# Rattus norvegicus Ift43 Intraflagellar transport 43

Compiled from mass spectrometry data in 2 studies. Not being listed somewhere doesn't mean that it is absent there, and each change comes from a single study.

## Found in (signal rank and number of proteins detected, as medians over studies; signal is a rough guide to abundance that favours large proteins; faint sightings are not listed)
- spermatids [rank 1200 of 4200 (1 study)]
- spermatocytes [rank 1400 of 4300 (1 study)]
- testis [rank 3400 of 5600 (1 study)]